Saccharomyces cerevisiae RHO5 (GTP-binding protein RHO5) [P53879]

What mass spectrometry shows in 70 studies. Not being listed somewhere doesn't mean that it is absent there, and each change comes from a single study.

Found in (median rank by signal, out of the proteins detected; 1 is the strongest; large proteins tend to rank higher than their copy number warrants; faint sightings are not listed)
• cultured cells [no. 1500 of 3400 (59 studies, middle half 1200 to 1800)]

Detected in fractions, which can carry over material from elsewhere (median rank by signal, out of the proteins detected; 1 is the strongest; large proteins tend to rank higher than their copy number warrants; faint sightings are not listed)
• cultured cells, 6,000 g pellet [no. 400 of 4000 (1 study)]
• cultured cells, 1,000 g pellet [no. 470 of 3900 (1 study)]
• cultured cells, 3,000 g pellet [no. 470 of 3900 (1 study)]
• cultured cells, 12,000 g pellet [no. 480 of 3600 (1 study)]
• cultured cells, ER membranes, Rtn1 immunoisolation [no. 410 of 1600 (1 study)]
• cultured cells, carbonate-washed membranes [no. 570 of 2900 (1 study)]
• cultured cells, vacuoles [no. 560 of 2100 (1 study)]
• cultured cells, mitochondria [no. 920 of 4100 (1 study)]
• cultured cells, insoluble fraction [no. 840 of 2800 (1 study)]

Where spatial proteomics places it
• plasma membrane [yeast cells]

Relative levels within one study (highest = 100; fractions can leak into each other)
• fractions of cultured cells: ER membranes, Rtn1 immunoisolation 100, carbonate-washed membranes 49, crude membranes 24, whole 14
• fractions of cultured cells: 50 kDa filter retentate 100, 30 kDa filter retentate 85, 100 kDa filter retentate 32
• fractions of cultured cells: 3,000 g pellet 100, 6,000 g pellet 96, 1,000 g pellet 90, 12,000 g pellet 54, down to cytosol 2

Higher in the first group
• pho81 deletion vs wild type, both under phosphate starvation [Saccharomyces cerevisiae W303-derived yeast cells]: 1.6-fold (n=3)
• atg13 pho81 double deletion vs wild type, both under phosphate starvation [Saccharomyces cerevisiae W303-derived yeast cells]: 1.6-fold (n=3)
• desiccated and rehydrated soluble fraction vs total lysate [clarified lysate of Saccharomyces cerevisiae BY4742 cells from log-phase culture]: 1.7-fold (n=3)
• 37 °C vs 23 °C in wild type [mitochondria isolated from Saccharomyces cerevisiae YPH499 cells]: 1.8-fold (n=4)

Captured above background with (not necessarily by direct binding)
• eGFP-Atg8 pull-down (wild-type Ede1) vs untagged control [anti-GFP pull-downs from rapamycin-treated Saccharomyces cerevisiae cells]: 3.3-fold (n=4)

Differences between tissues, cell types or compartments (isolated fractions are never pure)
• pellet vs supernatant fraction, unstressed [high-speed sedimentation fractions of cross-linked lysate of Saccharomyces cerevisiae cells expressing Myc-tagged Tpk3]: 2.1-fold higher (n=3)
• Elo3-isolated ER membranes vs whole cell lysate [Saccharomyces cerevisiae cells expressing Elo3 bait grown in SCD complete medium]: 5.2-fold higher (n=3)
• Rtn1-isolated ER membranes vs whole cell lysate [Saccharomyces cerevisiae cells expressing Rtn1 bait grown in SCD complete medium]: 4.5-fold higher (n=3)

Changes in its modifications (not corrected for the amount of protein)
• S265 phosphorylation (P53879): starvation vs exponential growth [Saccharomyces cerevisiae BY4741 cells]: 2.2-fold higher (n=2)
• S66 phosphorylation (P53879): starvation vs exponential growth [Saccharomyces cerevisiae BY4741 cells]: 2.4-fold higher (n=2)
• S68 phosphorylation (P53879): nitrogen starvation vs exponential growth, wild type [Saccharomyces cerevisiae wild-type cells grown in synthetic dextrose complete medium]: 1.5-fold lower (n=6)
• S69 phosphorylation (P53879): starvation vs exponential growth [Saccharomyces cerevisiae BY4741 cells]: 8-fold lower (n=2)
• S72 phosphorylation (P53879): rapamycin for 1 h vs untreated, in npr1 deletion cells [Saccharomyces cerevisiae cells grown in synthetic dextrose complete medium]: 1.6-fold lower (n=3)
• S72 phosphorylation (P53879): starvation vs exponential growth [Saccharomyces cerevisiae BY4741 cells]: 9.4-fold lower (n=2)
• T242 phosphorylation (P53879): rim15 deletion vs wild type, both treated with rapamycin for 1 h [Saccharomyces cerevisiae cells grown in synthetic dextrose complete medium]: 1.9-fold higher (n=3)
• T242 phosphorylation (P53879): heat shock vs exponential growth, both untreated [Saccharomyces cerevisiae cells grown in SD medium]: 3-fold higher (n=3)
• T242 phosphorylation (P53879): nitrogen starvation vs exponential growth, wild type [Saccharomyces cerevisiae wild-type cells grown in synthetic dextrose complete medium]: 2.7-fold higher (n=6)
• T244 phosphorylation (P53879): nitrogen starvation vs exponential growth, wild type [Saccharomyces cerevisiae wild-type cells grown in synthetic dextrose complete medium]: 1.6-fold lower (n=6)